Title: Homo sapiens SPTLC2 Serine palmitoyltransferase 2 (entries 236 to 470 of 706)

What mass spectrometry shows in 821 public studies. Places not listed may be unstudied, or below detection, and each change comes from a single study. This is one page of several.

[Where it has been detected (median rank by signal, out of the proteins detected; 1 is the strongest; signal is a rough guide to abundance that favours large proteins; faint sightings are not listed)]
Tig120 fibroblasts [no. 1900 of 3500 (1 study)]
ACHN cells [no. 1900 of 3400 (1 study)]
keratinocytes [no. 2000 of 4100 (4 studies, 1800 to 2800)]
hCMEC/D3 cells [no. 2400 of 5500 (2 studies, 2000 to 2800)]
KM12SM cells [no. 2600 of 6700 (1 study)]
neural stem cells [no. 2900 of 8400 (2 studies, 2400 to 3400)]
HFFF2 cells [no. 2600 of 6700 (1 study)]
lung adenocarcinoma cells [no. 2700 of 7100 (2 studies, 1600 to 3800)]
EA.hy926 cells [no. 2900 of 7900 (2 studies, 2000 to 3700)]
SW48 cells [no. 1900 of 3400 (1 study)]
U1 cells (Homo sapiens with Human immunodeficiency virus 1) [no. 2600 of 6400 (1 study)]
dermal lymphatic endothelial cells [no. 2200 of 4600 (1 study)]
fibroblasts [no. 2700 of 6800 (5 studies, 1300 to 2900)]
A549 cells [no. 2700 of 7100 (20 studies, middle half 2100 to 3400)]
TIG-3 cells [no. 2600 of 6700 (1 study)]
MDA-MB-231 cells [no. 2300 of 5100 (23 studies, middle half 2000 to 2700)]
BT-474 cells [no. 2900 of 7700 (2 studies, 2200 to 3500)]
SH-SY5Y cells [no. 2800 of 7500 (12 studies, middle half 2600 to 3000)]
H1299 cells [no. 2800 of 7500 (2 studies, 2600 to 3000)]
hepatocyte-like cells [no. 1900 of 3300 (1 study)]
embryonic stem cells [no. 2800 of 7200 (5 studies, 1600 to 4700)]
OVSAHO cells [no. 2300 of 5000 (1 study)]
intermediate monocytes [no. 2100 of 4100 (1 study)]
Ramos cells [no. 2700 of 6600 (3 studies, 2500 to 3100)]
fibroblasts (Homo sapiens with Murine respirovirus) [no. 2800 of 7300 (1 study)]
craniopharyngioma [no. 2000 of 3600 (1 study)]
NB4 cells [no. 2300 of 4900 (2 studies, 1800 to 2800)]
Hs 578T cells [no. 2500 of 5800 (1 study)]
H226 cells [no. 1900 of 3100 (1 study)]
WaGa cells (Homo sapiens with Merkel cell polyomavirus) [no. 2100 of 4200 (1 study)]
DU145 cells [no. 2600 of 6200 (2 studies, 2300 to 2900)]
dermal microvascular endothelial cells [no. 2700 of 6700 (2 studies, 2000 to 3400)]
Jurkat cells [no. 2700 of 6500 (11 studies, middle half 2400 to 3200)]
MDA-MB-468 cells [no. 2700 of 6700 (3 studies, 2700 to 3100)]
MIA PaCa-2 cells [no. 2600 of 6100 (7 studies, 1600 to 3000)]
colon goblet cells [no. 2800 of 6800 (1 study)]
BT-20 cells [no. 3000 of 8100 (1 study)]
A549 cells (Homo sapiens with Influenza A virus) [no. 2800 of 7100 (4 studies, 1700 to 3400)]
pancreatic duct-like organoids [no. 2400 of 5200 (2 studies, 2200 to 2600)]
intestine [no. 1700 of 2600 (1 study)]
peripheral blood leukocytes [no. 2100 of 4100 (1 study)]
skin-derived mast cells [no. 2200 of 4100 (1 study)]
monocytes [no. 2000 of 3400 (2 studies, 1800 to 2100)]
limbal epithelial stem cells [no. 2200 of 4100 (1 study)]
Mast97 cells [no. 3200 of 8700 (1 study)]
MelJuSo cells [no. 2800 of 6700 (1 study)]
SF188 cells [no. 1800 of 2800 (1 study)]
K562 cells [no. 2700 of 6200 (19 studies, middle half 2200 to 3300)]
glioma stem cells [no. 3200 of 8500 (2 studies, 1900 to 4400)]
colorectal adenoma [no. 2700 of 6300 (2 studies, 1200 to 4200)]
SUM159PT cells [no. 2600 of 5600 (5 studies, 2000 to 3600)]
iPS cells [no. 2100 of 3800 (4 studies, 2000 to 2500)]
astrocytes (Homo sapiens with Severe acute respiratory syndrome coronavirus 2) [no. 2600 of 5600 (1 study)]
CaOV3 cells [no. 2400 of 5000 (1 study)]
PANC-1 cells [no. 3100 of 7800 (3 studies, 2700 to 3100)]
head and neck squamous cell carcinoma tumor [no. 3300 of 9200 (1 study)]
MCF7-TR cells [no. 1900 of 3100 (1 study)]
podocytes [no. 1900 of 2900 (1 study)]
CuFi-5 cells [no. 2100 of 3700 (1 study)]
OKF6/TERT1 cells [no. 2200 of 4100 (1 study)]
iPSC-derived cardioids [no. 2400 of 4600 (1 study)]
MFM223 and MDA-MB-231 cells [no. 2900 of 6900 (1 study)]
T cells [no. 2500 of 5100 (3 studies, 1800 to 3100)]
GAMG cells [no. 2900 of 7000 (2 studies, 2600 to 3300)]
C-28/I2 cells [no. 2200 of 3800 (1 study)]
iPSC-derived microglia [no. 2900 of 6700 (2 studies, 1700 to 4000)]
low-grade serous ovarian cancer cells [no. 2000 of 3400 (1 study)]
cancer cell lines [no. 2900 of 6900 (2 studies, 2100 to 3700)]
skin fibroblasts [no. 2400 of 4500 (6 studies, 1800 to 3000)]
granulosa cells [no. 2400 of 4600 (3 studies, 420 to 2600)]
colon organoids [no. 2600 of 5400 (2 studies, 2100 to 3000)]
astrocytes (Homo sapiens with Human immunodeficiency virus 1 with Severe acute respiratory syndrome coronavirus 2) [no. 2600 of 5600 (1 study)]
H441 cells [no. 3100 of 7700 (2 studies, 3100 to 3200)]
kidney [no. 2400 of 4700 (2 studies, 1100 to 3800)]
trophoblast stem cells [no. 2600 of 5200 (2 studies, 2300 to 2800)]
HCT-15 cells [no. 2600 of 5400 (1 study)]
HSC-6 cells [no. 2000 of 3200 (1 study)]
Caco-2 cells (Homo sapiens with Severe acute respiratory syndrome coronavirus 2) [no. 2500 of 5100 (4 studies, 1700 to 3200)]
colon mucosa [no. 2500 of 4900 (1 study)]
N/TERT keratinocytes [no. 2400 of 4700 (1 study)]
T-REx-293 cells [no. 3000 of 7100 (2 studies, 2900 to 3100)]
U2OS cells [no. 2900 of 6700 (12 studies, middle half 2400 to 3200)]
MDA-MB-415 cells [no. 2300 of 4000 (1 study)]
KCNR cells [no. 3400 of 8700 (1 study)]
pancreatic tumor epithelium [no. 2000 of 3200 (1 study)]
BT40 cells [no. 2400 of 4600 (1 study)]
HEK293 cells [no. 3000 of 6800 (34 studies, middle half 2300 to 3400)]
HEK293T cells [no. 2900 of 6300 (27 studies, middle half 2700 to 3500)]
Huh7 cells (Homo sapiens with Severe acute respiratory syndrome coronavirus 2) [no. 3100 of 7600 (1 study)]
ML-2 cells [no. 2800 of 5800 (1 study)]
LX-2 cells [no. 3100 of 7300 (2 studies, 2500 to 3700)]
Merkel cell carcinoma xenograft tumor (Homo sapiens with Mus musculus) [no. 3700 of 11000 (1 study)]
ME-1 cells [no. 2800 of 5800 (1 study)]
SK-HEP-1 cells [no. 2200 of 3600 (1 study)]
pancreatic stellate cells [no. 2400 of 4200 (1 study)]
breast tumor [no. 2500 of 4700 (4 studies, 2200 to 2800)]
OCI-AML3 cells [no. 2400 of 4300 (3 studies, 1100 to 2400)]
lymphoblastoid cells [no. 2200 of 3600 (2 studies, 1700 to 2700)]
JHOC-5 cells [no. 3000 of 6900 (2 studies, 2300 to 3800)]
cancer-associated fibroblasts [no. 3000 of 6700 (2 studies, 2300 to 3800)]
PC-3 cells [no. 2800 of 5800 (10 studies, middle half 2200 to 3900)]
Kasumi-1 cells [no. 2700 of 5200 (2 studies, 2300 to 3000)]
MDA-MB-231-LM2 cells [no. 2800 of 5600 (1 study)]
MAST109 cells [no. 3400 of 8700 (1 study)]
3D bone model [no. 2100 of 3300 (1 study)]
AC16 cells [no. 3000 of 6500 (2 studies, 2900 to 3000)]
peripheral blood mononuclear cells [no. 2900 of 6100 (4 studies, 490 to 3500)]
PeTa cells [no. 2300 of 3700 (1 study)]
stem cell-derived cerebral organoids [no. 2800 of 5600 (1 study)]
monocytes (Homo sapiens with Zika virus) [no. 2000 of 2800 (1 study)]
HSMM-C3 cells [no. 2400 of 4100 (1 study)]
embryoid bodies [no. 3200 of 7200 (1 study)]
kidney organoids [no. 2400 of 4200 (1 study)]
HBEC3-KT cells [no. 2600 of 4600 (1 study)]
A431/CCKBR cells [no. 2200 of 3500 (1 study)]
KM12L4a cells [no. 2800 of 5600 (1 study)]
H1975 cells [no. 2100 of 3000 (1 study)]
SET-2 cells [no. 2900 of 5900 (1 study)]
MKL-1 cells (Homo sapiens with Merkel cell polyomavirus) [no. 2400 of 3900 (1 study)]
cervical squamous cell carcinoma cells [no. 3000 of 6300 (1 study)]
NCI-H2030 cells [no. 2900 of 5600 (2 studies, 2500 to 3200)]
colon cancer cells [no. 3000 of 6100 (1 study)]
induced neurons [no. 3400 of 7600 (3 studies, 2400 to 3500)]
RD cells [no. 3400 of 7700 (2 studies, 3300 to 3500)]
NCI-H660 cells [no. 3800 of 9500 (1 study)]
Mono-Mac-6 cells [no. 3000 of 6000 (1 study)]
Ewing sarcoma cells [no. 3300 of 7300 (1 study)]
SaOS-2 cells [no. 3200 of 7000 (1 study)]
lung [no. 3800 of 9800 (2 studies, 2800 to 4900)]
neuroepithelial stem cells [no. 2200 of 3200 (1 study)]
NT2-D1 cells [no. 2700 of 5000 (1 study)]
ES-2 cells [no. 2700 of 4800 (1 study)]
tonsil [no. 2800 of 5000 (1 study)]
A673 cells [no. 3100 of 6300 (1 study)]
iPSC-derived neurons [no. 3400 of 7400 (4 studies, 2500 to 3900)]
iPSC-derived astrocytes (Homo sapiens with JC polyomavirus) [no. 3400 of 7600 (1 study)]
neural progenitor cells [no. 3400 of 7500 (2 studies, 2700 to 4100)]
22Rv1 cells [no. 3100 of 6300 (4 studies, 2800 to 3900)]
mammary xenograft tumor (Homo sapiens with Mus musculus) [no. 3600 of 8100 (1 study)]
EOL-1 cells [no. 3000 of 5900 (1 study)]
NB1 cells [no. 3600 of 8300 (2 studies, 3400 to 3800)]
monocyte-derived macrophages [no. 3000 of 5700 (6 studies, 2000 to 4100)]
HL-60 cells [no. 2800 of 4800 (2 studies, 2500 to 3100)]
NCI-H292 cells [no. 3100 of 6000 (1 study)]
bronchial epithelial cells [no. 2700 of 4600 (2 studies, 2000 to 3500)]
DKFZ-BT40 cells [no. 3000 of 5600 (1 study)]
WM239A cells [no. 3400 of 7200 (1 study)]
blood platelets [no. 2600 of 4100 (1 study)]
SW620 cells [no. 3300 of 6800 (3 studies, 2900 to 3900)]
intestinal organoid monolayers (Homo sapiens with microbial community) [no. 3200 of 6300 (1 study)]
H9 embryonic stem cells [no. 2700 of 4600 (1 study)]
liver metastasis [no. 3400 of 7000 (1 study)]
HepG2 cells [no. 3300 of 6700 (17 studies, middle half 2600 to 4100)]
blood neutrophils [no. 2700 of 4400 (4 studies, 2100 to 3000)]
ovarian carcinoma [no. 2700 of 4400 (1 study)]
SD-1 cells [no. 3100 of 5700 (1 study)]
A375R cells [no. 3100 of 5600 (1 study)]
transplanted colon organoids [no. 2800 of 4700 (1 study)]
LPS141 cells [no. 3400 of 6600 (1 study)]
colorectal tumor [no. 2900 of 5100 (4 studies, 570 to 3500)]
A2780 cells [no. 3300 of 6300 (2 studies, 2800 to 3800)]
MOLM-13 cells [no. 3200 of 5800 (3 studies, 1400 to 3400)]
pancreatic neuroendocrine neoplasm [no. 3500 of 7000 (1 study)]
MM6 cells [no. 3200 of 5900 (1 study)]
pancreatic cancer cells [no. 3300 of 6300 (3 studies, 2000 to 3300)]
ChiPS4 cells [no. 2600 of 3900 (1 study)]
bone marrow mesenchymal stromal cells [no. 3200 of 5800 (1 study)]
valve interstitial cells [no. 3600 of 7600 (1 study)]
gingival fibroblasts (Homo sapiens with Human alphaherpesvirus 1) [no. 3000 of 5200 (1 study)]
Huh7 cells [no. 3600 of 7400 (6 studies, 1000 to 5800)]
skin organoid epidermis [no. 3500 of 7100 (1 study)]
NBL-S cells [no. 2600 of 3900 (1 study)]
OV81.2 cells [no. 3600 of 7200 (1 study)]
iPSC-derived cardiomyocyte differentiation culture [no. 2800 of 4400 (1 study)]
adrenal gland [no. 3500 of 6900 (2 studies, 3100 to 4000)]
jejunal mucosa [no. 3400 of 6400 (1 study)]
A549 cells (Homo sapiens with Influenza B virus) [no. 3100 of 5300 (1 study)]
143B cells [no. 2900 of 4500 (1 study)]
QBI-293 cells [no. 3600 of 7000 (1 study)]
VCaP cells [no. 3600 of 7100 (1 study)]
pancreatic tumor [no. 3900 of 8200 (2 studies, 3800 to 4000)]
NCI-H929 cells [no. 4000 of 8500 (1 study)]
cerebral organoids [no. 3600 of 6800 (3 studies, 3400 to 4200)]
pancreas [no. 3400 of 6200 (1 study)]
KURAMOCHI cells [no. 3100 of 5100 (1 study)]
MOLT-4 cells [no. 3300 of 5600 (2 studies, 3200 to 3400)]
A375 cells [no. 3500 of 6200 (9 studies, middle half 3100 to 3900)]
UT-7 cells [no. 3400 of 5900 (1 study)]
coronary artery smooth muscle cells [no. 2800 of 4000 (1 study)]
intracellular in epithelial cells (Pseudomonas aeruginosa with Homo sapiens) [no. 2900 of 4200 (1 study)]
OCI-AML5 cells [no. 3400 of 5900 (1 study)]
H4 cells [no. 3200 of 5100 (1 study)]
hESC-derived organoids [no. 3800 of 7200 (1 study)]
pericytes [no. 3600 of 6500 (1 study)]
SK-N-BE(2) cells [no. 3600 of 6600 (2 studies, 3500 to 3700)]
A549-ACE2 cells (Homo sapiens with Severe acute respiratory syndrome coronavirus 2) [no. 3400 of 5700 (3 studies, 1700 to 3900)]
HCCLM3 cells [no. 3400 of 5800 (1 study)]
myotubes [no. 3100 of 4800 (1 study)]
RH36 cells [no. 2900 of 4300 (1 study)]
THP-1 cells [no. 3500 of 6100 (9 studies, middle half 2300 to 4000)]
SK-MEL-2 cells [no. 3600 of 6600 (1 study)]
iPSC-derived midbrain dopaminergic neurons [no. 3700 of 6800 (2 studies, 3400 to 4000)]
Flp-In 293 cells [no. 3900 of 7700 (1 study)]
bronchial epithelial cells (Homo sapiens with Severe acute respiratory syndrome-related coronavirus) [no. 3300 of 5400 (1 study)]
iPSC-derived cardiac cells [no. 3800 of 6800 (1 study)]
iPSC-derived retinal pigment epithelium [no. 3900 of 7600 (1 study)]
JeKo-1 cells [no. 3400 of 5500 (1 study)]
HFFF-TERT fibroblasts (Homo sapiens with human cytomegalovirus) [no. 3500 of 5800 (1 study)]
H460 cells [no. 3700 of 6500 (1 study)]
pancreatic stroma [no. 3400 of 5300 (1 study)]
ovarian tumor [no. 4000 of 7300 (3 studies, 1700 to 4500)]
ERα-CALUX cells [no. 3200 of 4700 (1 study)]
SIG-M5 cells [no. 3600 of 5800 (1 study)]
stem cell-derived islets [no. 3200 of 4700 (1 study)]
MM.1S cells [no. 4000 of 7100 (2 studies, 3500 to 4500)]
microglia [no. 4000 of 7200 (1 study)]
iPSC-derived dopaminergic neurons [no. 4400 of 8800 (1 study)]
metastatic pancreatic ductal adenocarcinoma tumor [no. 4000 of 7000 (1 study)]
SK-MEL-28 cells [no. 5000 of 11000 (1 study)]
1321N1 cells [no. 5000 of 11000 (1 study)]
KM12 cells [no. 3900 of 6700 (1 study)]
pelvis [no. 3500 of 5400 (1 study)]
tumor pericytes [no. 3600 of 5600 (1 study)]
RC-K8 cells [no. 4200 of 7800 (1 study)]
LNCaP cells [no. 3800 of 6300 (5 studies, 2300 to 5000)]
K029A cells [no. 3900 of 6600 (1 study)]
DKFZ-BT66 cells [no. 3700 of 5700 (1 study)]
SNU-423 cells [no. 4000 of 6600 (1 study)]
iPSC-derived cortical neurons [no. 3600 of 5500 (2 studies, 3100 to 4200)]
medulloblastoma [no. 4200 of 7200 (1 study)]
bronchial epithelial cells (Homo sapiens with Severe acute respiratory syndrome coronavirus 2) [no. 3600 of 5400 (1 study)]
EBC-1 cells [no. 4100 of 7100 (1 study)]
Ewing sarcoma xenograft tumors (Homo sapiens with Mus musculus) [no. 3700 of 5600 (1 study)]
PLB-985 cells [no. 3800 of 5900 (1 study)]
iPSC-derived astrocytes [no. 4100 of 6800 (3 studies, 1900 to 4500)]